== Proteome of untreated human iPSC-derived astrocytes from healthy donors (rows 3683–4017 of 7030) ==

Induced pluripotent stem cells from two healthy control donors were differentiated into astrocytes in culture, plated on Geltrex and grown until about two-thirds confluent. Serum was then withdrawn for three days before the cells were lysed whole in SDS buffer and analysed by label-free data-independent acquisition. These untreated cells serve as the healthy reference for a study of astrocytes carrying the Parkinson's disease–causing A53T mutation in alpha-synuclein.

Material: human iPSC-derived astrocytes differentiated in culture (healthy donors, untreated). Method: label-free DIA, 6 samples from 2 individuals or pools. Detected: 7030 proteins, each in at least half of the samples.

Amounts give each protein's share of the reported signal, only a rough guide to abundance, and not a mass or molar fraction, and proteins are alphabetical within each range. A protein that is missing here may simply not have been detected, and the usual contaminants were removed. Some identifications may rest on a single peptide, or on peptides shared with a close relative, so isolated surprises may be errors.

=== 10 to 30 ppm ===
Alpha- and gamma-adaptin-binding protein p34 (AAGAB); Protein AAR2 homolog (AAR2); sn-1-specific diacylglycerol lipase ABHD11 (ABHD11); Acyl-CoA synthetase short-chain family member 3, mitochondrial (ACSS3); Acylphosphatase-1 (ACYP1); Disintegrin and metalloproteinase domain-containing protein 17 (ADAM17); 2-aminoethanethiol dioxygenase (ADO); Protein argonaute-3 (AGO3/AGO2/AGO1); 1-acyl-sn-glycerol-3-phosphate acyltransferase alpha (AGPAT1); Aldo-keto reductase family 1 member C3 (AKR1C3/AKR1C1); Proline-rich AKT1 substrate 1 (AKT1S1); RAC-beta serine/threonine-protein kinase (AKT2); Probable RNA/DNA demethylase ALKBH6 (ALKBH6); N-acetylglucosamine-6-phosphate deacetylase (AMDHD2); Archaemetzincin-2 (AMZ2); Ankyrin repeat and MYND domain-containing protein 2 (ANKMY2); Ankyrin repeat domain-containing protein 13A (ANKRD13A); Ankyrin repeat and SAM domain-containing protein 1A (ANKS1A); Anoctamin-6 (ANO6); Anthrax toxin receptor 1 (ANTXR1).
AP-1 complex subunit sigma-1A (AP1S1); AP-4 complex subunit mu-1 (AP4M1); Arfaptin-1 (ARFIP1); Rho GTPase-activating protein 22 (ARHGAP22); Rho GTPase-activating protein 5 (ARHGAP5); Armadillo repeat-containing protein 8 (ARMC8); Set1/Ash2 histone methyltransferase complex subunit ASH2 (ASH2L); Alpha-tubulin N-acetyltransferase 1 (ATAT1); Atlastin-1 (ATL1); Tyrosine-protein kinase receptor UFO (AXL); Galactosylgalactosylxylosylprotein 3-beta-glucuronosyltransferase 3 (B3GAT3); Beta-1,4-galactosyltransferase 4 (B4GALT4); Transcription regulator protein BACH1 (BACH1); HMG box transcription factor BBX (BBX); Protein bicaudal D homolog 1 (BICD1); Lys-63-specific deubiquitinase BRCC36 (BRCC3); Bromodomain-containing protein 3 (BRD3); Bromodomain-containing protein 4 (BRD4/BRD3); BRI3-binding protein (BRI3BP); TATA-binding protein-associated factor 172 (BTAF1).
Protein BUD31 homolog (BUD31); Bystin (BYSL); Ester hydrolase C11orf54 (C11orf54); C1GALT1-specific chaperone 1 (C1GALT1C1); Uncharacterized protein C8orf58 (C8orf58); UPF0598 protein C8orf82 (C8orf82); Calcium/calmodulin-dependent protein kinase type II subunit gamma (CAMK2G); E3 ubiquitin-protein ligase CBL (CBL); Cyclin-Y (CCNY); Vacuolar fusion protein CCZ1 homolog B (CCZ1B/CCZ1); Translation initiation factor eIF2 assembly protein (CDC123); Cell division cycle protein 23 homolog (CDC23); Cyclin-dependent kinase 7 (CDK7); CUGBP Elav-like family member 2 (CELF2); Inactive glycosyltransferase 25 family member 3 (CERCAM); Cocaine esterase (CES2); Chromosome alignment-maintaining phosphoprotein 1 (CHAMP1); MICOS complex subunit MIC25 (CHCHD6); Charged multivesicular body protein 7 (CHMP7); CCR4-NOT transcription complex subunit 7 (CNOT7).
Cytochrome c oxidase assembly factor 6 homolog (COA6); Conserved oligomeric Golgi complex subunit 1 (COG1); Conserved oligomeric Golgi complex subunit 3 (COG3); Conserved oligomeric Golgi complex subunit 6 (COG6); COP9 signalosome complex subunit 8 (COPS8); Cytochrome c oxidase subunit 7C, mitochondrial (COX7C); Carbamoyl-phosphate synthase [ammonia], mitochondrial (CPS1); Casein kinase I isoform delta (CSNK1D); Cullin-7 (CUL7); Cytochrome b5 (CYB5A); Lanosterol 14-alpha demethylase (CYP51A1); CYFIP-related Rac1 interactor A (CYRIA); Protein DDI1 homolog 2 (DDI2); Probable ATP-dependent RNA helicase DDX20 (DDX20); DENN domain-containing protein 2B (DENND2B); DENN domain-containing protein 4C (DENND4C); Putative ATP-dependent RNA helicase DHX57 (DHX57); Death-inducer obliterator 1 (DIDO1); Disco-interacting protein 2 homolog B (DIP2B); DIS3-like exonuclease 2 (DIS3L2).
Dynein axonemal assembly factor 10 (DNAAF10); Dynein axonemal assembly factor 5 (DNAAF5); 5-hydroxymethyl-dUMP N-hydrolase (DNPH1); Deoxynucleotidyltransferase terminal-interacting protein 2 (DNTTIP2); Dedicator of cytokinesis protein 6 (DOCK6/DOCK7); Protein C-mannosyl-transferase DPY19L1 (DPY19L1); Selenocysteine-specific elongation factor (EEFSEC); Engulfment and cell motility protein 1 (ELMO1/ELMO2); Epidermal growth factor receptor substrate 15 (EPS15); General transcription and DNA repair factor IIH helicase subunit XPD (ERCC2); Endoplasmic reticulum-Golgi intermediate compartment protein 2 (ERGIC2); 3'-5' exoribonuclease 1 (ERI1); Endogenous retrovirus group K member 9 Pol protein (ERVK-9); Exostosin-2 (EXT2); Protein FAM234A (FAM234A); F-box only protein 7 (FBXO7); FHF complex subunit HOOK interacting protein 2A (FHIP2A); Acyl-coenzyme A diphosphatase FITM2 (FITM2); H/ACA ribonucleoprotein complex subunit 1 (GAR1); Transcriptional repressor p66-alpha (GATAD2A).
Glycerophosphodiester phosphodiesterase 1 (GDE1); Glycoprotein integral membrane protein 1 (GINM1); Dihydroxyacetone phosphate acyltransferase (GNPAT); Golgi SNAP receptor complex member 2 (GOSR2); Glycerol-3-phosphate acyltransferase 4 (GPAT4); Gephyrin (GPHN); G-patch domain and KOW motifs-containing protein (GPKOW); GPN-loop GTPase 1 (GPN1); Beta-adrenergic receptor kinase 1 (GRK2); Maleylacetoacetate isomerase (GSTZ1); Beta-glucuronidase (GUSB); GDNF-inducible zinc finger protein 1 (GZF1); Histidine--tRNA ligase, mitochondrial (HARS2); Protein HEXIM1 (HEXIM1); HMG domain-containing protein 4 (HMGXB4); Huntingtin (HTT); Intraflagellar transport protein 122 homolog (IFT122); Intraflagellar transport protein 25 homolog (IFT25); Intraflagellar transport protein 27 homolog (IFT27); Intraflagellar transport protein 81 homolog (IFT81).
Interleukin-17 receptor D (IL17RD); Integrator complex subunit 4 (INTS4); IQ motif and SEC7 domain-containing protein 1 (IQSEC1); Interferon regulatory factor 2-binding protein 2 (IRF2BP2); IST1 homolog (IST1); Inositol 1,4,5-trisphosphate-gated calcium channel ITPR1 (ITPR1); Tyrosine-protein kinase JAK2 (JAK2); KN motif and ankyrin repeat domain-containing protein 1 (KANK1/KANK2); Lysine-specific demethylase 2A (KDM2A); Kinesin-like protein KIF3B (KIF3B); Kinesin-like protein KIF9 (KIF9/STARD9); Kinesin light chain 4 (KLC4); Kelch-like protein 4 (KLHL4); Histone-lysine N-methyltransferase 2D (KMT2D); Ragulator complex protein LAMTOR5 (LAMTOR5); Lysocardiolipin acyltransferase 1 (LCLAT1); Protein LLP homolog (LLPH); Lysophosphatidylcholine acyltransferase 2 (LPCAT2); Low-density lipoprotein receptor-related protein 6 (LRP6/LRP1); Leucine-rich repeat-containing protein 41 (LRRC41).
Leucine-rich repeat-containing protein 57 (LRRC57); Leucine-rich repeat flightless-interacting protein 1 (LRRFIP1); U6 snRNA-associated Sm-like protein LSm2 (LSM2); Leucine zipper transcription factor-like protein 1 (LZTFL1); Mitotic spindle assembly checkpoint protein MAD2A (MAD2L1); Endoplasmic reticulum mannosyl-oligosaccharide 1,2-alpha-mannosidase (MAN1B1); Microtubule-associated protein 1 light chain 3 beta 2 (MAP1LC3B2/MAP1LC3B); Dual specificity mitogen-activated protein kinase kinase 4 (MAP2K4); Mitogen-activated protein kinase 7 (MAPK7); Myelin basic protein (MBP); eEF1A lysine and N-terminal methyltransferase (METTL13); Methyltransferase-like 26 (METTL26); Microfibrillar-associated protein 1 (MFAP1); MICOS complex subunit MIC13 (MICOS13); Migration and invasion enhancer 1 (MIEN1); Proliferation marker protein Ki-67 (MKI67); Mortality factor 4-like protein 2 (MORF4L2); M-phase phosphoprotein 8 (MPHOSPH8); Double-strand break repair protein MRE11 (MRE11); Maestro heat-like repeat-containing protein family member 1 (MROH1).
Large ribosomal subunit protein uL11m (MRPL11); Large ribosomal subunit protein uL18m (MRPL18); Large ribosomal subunit protein bL20m (MRPL20); Large ribosomal subunit protein mL40 (MRPL40); Large ribosomal subunit protein mL46 (MRPL46); Large ribosomal subunit protein mL50 (MRPL50); Small ribosomal subunit protein uS10m (MRPS10); Small ribosomal subunit protein uS12m (MRPS12); Metaxin-1 (MTX1); Mucin-4 (MUC4); Mevalonate kinase (MVK); Matrix-remodeling-associated protein 5 (MXRA5); N-alpha-acetyltransferase 30 (NAA30); Gamma-soluble NSF attachment protein (NAPG); Asparaginyl-tRNA synthetase (NARS2); Condensin-2 complex subunit G2 (NCAPG2); Nuclear cap-binding protein subunit 3 (NCBP3); Neurochondrin (NCDN); Nuclear receptor corepressor 1 (NCOR1); Nucleoporin NDC1 (NDC1).
NADH dehydrogenase [ubiquinone] iron-sulfur protein 8, mitochondrial (NDUFS8); Serine/threonine-protein kinase Nek7 (NEK7); Negative elongation factor A (NELFA); Nuclear factor NF-kappa-B p105 subunit (NFKB1); Uncharacterized protein NKAPD1 (NKAPD1); NACHT, LRR and PYD domains-containing protein 2 (NLRP2); RNA-binding protein NOB1 (NOB1); Nucleolar protein 6 (NOL6); U3 small nucleolar RNA-associated protein NOL7 (NOL7); BOS complex subunit NOMO1 (NOMO1); RNA-binding protein Nova-1 (NOVA1); 5'(3')-deoxyribonucleotidase, cytosolic type (NT5C); N-terminal Xaa-Pro-Lys N-methyltransferase 1 (NTMT1); Cytosolic Fe-S cluster assembly factor NUBP1 (NUBP1); Cytosolic Fe-S cluster assembly factor NUBP2 (NUBP2); Bis(5'-nucleosyl)-tetraphosphatase [asymmetrical] (NUDT2); Protein odr-4 homolog (ODR4); 2-oxoglutarate and iron-dependent oxygenase domain-containing protein 3 (OGFOD3); Oxysterol-binding protein-related protein 2 (OSBPL2); Oxysterol-binding protein-related protein 9 (OSBPL9).
tRNA N6-adenosine threonylcarbamoyltransferase, mitochondrial (OSGEPL1); Osteoclast-stimulating factor 1 (OSTF1); Osteopetrosis-associated transmembrane protein 1 (OSTM1); 3-oxoacyl-[acyl-carrier-protein] synthase, mitochondrial (OXSM); p21-activated protein kinase-interacting protein 1 (PAK1IP1); Protein PALS1 (PALS1); Peptidyl-glycine alpha-amidating monooxygenase (PAM); Protein mono-ADP-ribosyltransferase PARP9 (PARP9); Protocadherin-7 (PCDH7); Prenylcysteine oxidase 1-like (PCYOX1L); Phosducin-like protein (PDCL); cGMP-dependent 3',5'-cyclic phosphodiesterase (PDE2A/ACO1); Sister chromatid cohesion protein PDS5 homolog A (PDS5A); Chronophin (PDXP); Prefoldin subunit 2 (PFDN2); Pyroglutamyl-peptidase 1 (PGPEP1); Phytanoyl-CoA dioxygenase, peroxisomal (PHYH); GPI ethanolamine phosphate transferase 2, catalytic subunit (PIGG); Serine/threonine-protein kinase N1 (PKN1/PKN2); Cytosolic phospholipase A2 (PLA2G4A).
1-phosphatidylinositol 4,5-bisphosphate phosphodiesterase delta-1 (PLCD1); Plexin-A2 (PLXNA2/PLXNA3/PLXNA1); Pyridoxine-5'-phosphate oxidase (PNPO); Polymerase delta-interacting protein 3 (POLDIP3); DNA-directed RNA polymerase I subunit RPA1 (POLR1A); DNA-directed RNA polymerase I subunit RPA43 (POLR1F); DNA-directed RNA polymerase II subunit RPB7 (POLR2G); Nuclear envelope pore membrane protein POM 121C (POM121C/POM121); Periostin (POSTN); Serine/threonine-protein phosphatase 1 regulatory subunit 10 (PPP1R10); Protein phosphatase 1 regulatory subunit 12C (PPP1R12C); Serine/threonine-protein phosphatase 4 regulatory subunit 3A (PPP4R3A); Serine/threonine-protein kinase D2 (PRKD2); Pre-mRNA-splicing factor 38A (PRPF38A); Pre-mRNA-splicing factor 38B (PRPF38B); PSME3-interacting protein (PSME3IP1); Proteasome assembly chaperone 3 (PSMG3); Tyrosine-protein phosphatase non-receptor type 14 (PTPN14); Tyrosine-protein phosphatase non-receptor type 2 (PTPN2); Receptor-type tyrosine-protein phosphatase kappa (PTPRK).
Pumilio homolog 2 (PUM2); Transcriptional activator protein Pur-alpha (PURA); Poliovirus receptor (PVR); KH domain-containing RNA-binding protein QKI (QKI); Rab9 effector protein with kelch motifs (RABEPK); Rab-like protein 2A (RABL2A/RABL2B); Ras-related protein Rap-2c (RAP2C); E3 ubiquitin-protein ligase RBBP6 (RBBP6); RNA-binding protein 34 (RBM34); RNA-binding protein 5 (RBM5); Recombining binding protein suppressor of hairless (RBPJ); All-trans-retinol 13,14-reductase (RETSAT); Replication factor C subunit 2 (RFC2); Replication factor C subunit 4 (RFC4); Man(5)GlcNAc(2)-PP-dolichol translocation protein RFT1 (RFT1); Required for meiotic nuclear division protein 1 homolog (RMND1); Ribosomal RNA-processing protein 8 (RRP8); NAD(+) hydrolase SARM1 (SARM1); SR-related and CTD-associated factor 4 (SCAF4); Sec1 family domain-containing protein 2 (SCFD2).
Selenoprotein H (SELENOH); Thioredoxin reductase-like selenoprotein T (SELENOT); Glia-derived nexin (SERPINE2); Splicing factor, suppressor of white-apricot homolog (SFSWAP); SH3 domain-containing protein 19 (SH3D19); Leucine-rich repeat protein SHOC-2 (SHOC2); Signal-induced proliferation-associated 1-like protein 1 (SIPA1L1); NAD-dependent protein deacetylase sirtuin-2 (SIRT2); NAD-dependent protein deacylase sirtuin-5, mitochondrial (SIRT5); Acetyl-coenzyme A transporter 1 (SLC33A1); Zinc transporter ZIP10 (SLC39A10); Zinc transporter ZIP6 (SLC39A6); Sodium/myo-inositol cotransporter (SLC5A3); Mothers against decapentaplegic homolog 2 (SMAD2); SWI/SNF-related matrix-associated actin-dependent regulator of chromatin subfamily D member 2 (SMARCD2); Nonsense-mediated mRNA decay factor SMG9 (SMG9); Survival of motor neuron-related-splicing factor 30 (SMNDC1); Small nuclear ribonucleoprotein F (SNRPF); Sorting nexin-33 (SNX33); Double-stranded RNA-binding protein Staufen homolog 2 (STAU2).
Serine/threonine-protein kinase 38-like (STK38L); Surfeit locus protein 1 (SURF1); Translational activator of cytochrome c oxidase 1 (TACO1); Dimethyladenosine transferase 1, mitochondrial (TFB1M); Tissue factor pathway inhibitor 2 (TFPI2); THO complex subunit 1 (THOC1); Mitochondrial import inner membrane translocase subunit Tim17-B (TIMM17B); Metalloproteinase inhibitor 2 (TIMP2); Protein lifeguard 3 (TMBIM1); Transmembrane protein 132A (TMEM132A); Transmembrane protein 179B (TMEM179B); Transmembrane protease serine 13 (TMPRSS13); Transportin-3 (TNPO3); TNF receptor-associated factor 2 (TRAF2); Trafficking protein particle complex subunit 10 (TRAPPC10); Trafficking protein particle complex subunit 4 (TRAPPC4); E3 ubiquitin-protein ligase TRIM4 (TRIM4); Tripartite motif-containing protein 44 (TRIM44); Pachytene checkpoint protein 2 homolog (TRIP13); Transformation/transcription domain-associated protein (TRRAP).
Tetratricopeptide repeat protein 27 (TTC27); Tetratricopeptide repeat protein 28 (TTC28); Gamma-tubulin complex component 2 (TUBGCP2); Thioredoxin-like protein 4A (TXNL4A); Non-receptor tyrosine-protein kinase TYK2 (TYK2); Ubiquitin-associated domain-containing protein 2 (UBAC2); Ubiquitin-associated protein 2 (UBAP2); Ubiquitin-associated and SH3 domain-containing protein B (UBASH3B); Ubiquitin-conjugating enzyme E2 E3 (UBE2E3/UBE2E2); Ubiquitin/ISG15-conjugating enzyme E2 L6 (UBE2L6); U3 small nucleolar RNA-associated protein 18 homolog (UTP18); Something about silencing protein 10 (UTP3); Guanine nucleotide exchange factor VAV2 (VAV2); Intermembrane lipid transfer protein VPS13A (VPS13A); Vacuolar protein sorting-associated protein 28 homolog (VPS28); Vacuolar protein sorting-associated protein 52 homolog (VPS52); WW domain-binding protein 4 (WBP4); WD repeat-containing protein 13 (WDR13); WD repeat-containing protein 5 (WDR5); WD repeat-containing protein 7 (WDR7).
WD repeat-containing protein 70 (WDR70); WD and tetratricopeptide repeats protein 1 (WDTC1); 3'-5' RNA helicase YTHDC2 (YTHDC2); Transcriptional repressor protein YY1 (YY1); Zinc finger CCCH domain-containing protein 11A (ZC3H11A); Zinc finger CCCH domain-containing protein 7A (ZC3H7A); Zinc finger C3HC-type protein 1 (ZC3HC1); Palmitoyltransferase ZDHHC20 (ZDHHC20); Palmitoyltransferase ZDHHC5 (ZDHHC5); Zinc finger protein-like 1 (ZFPL1); Zinc finger FYVE domain-containing protein 1 (ZFYVE1); Zinc finger FYVE domain-containing protein 21 (ZFYVE21); Zinc finger MYM-type protein 4 (ZMYM4); Zinc finger protein 768 (ZNF768); Zinc finger protein ZPR1 (ZPR1).